== Danio rerio ISG15 ubiquitin-like modifier (isg15) [A2BHB8] ==

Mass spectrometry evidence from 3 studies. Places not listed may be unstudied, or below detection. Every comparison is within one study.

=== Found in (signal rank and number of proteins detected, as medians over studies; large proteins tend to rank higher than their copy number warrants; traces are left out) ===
- liver [#1400 of 5200 (1 study)]
- PAC2 cells [#3400 of 6400 (1 study)]
- sperm [#3300 of 4700 (1 study)]

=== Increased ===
- day 14 (stationary phase) vs day 8 (exponential phase) [zebrafish PAC2 embryonic cell line cultured cells]: 4.7-fold (n=4)
- day 28 (late stationary phase) vs day 4 (early exponential phase) [zebrafish PAC2 embryonic cell line cultured cells]: 2.7-fold (n=3)